DUF667 domain-containing protein (CFAP20) in Cavia porcellus [A0A286XLU6]

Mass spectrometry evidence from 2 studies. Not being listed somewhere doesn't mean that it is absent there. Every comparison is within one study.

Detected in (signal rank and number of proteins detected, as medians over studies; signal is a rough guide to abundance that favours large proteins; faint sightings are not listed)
retina	no. 2400 of 6600 (1 study)
choroid	no. 3400 of 6700 (1 study)
sclera	no. 3800 of 6100 (1 study)

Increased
left ventricle free wall of guinea pig hearts | aortic constriction plus isoproterenol heart failure vs sham control | 1.3x (n=4)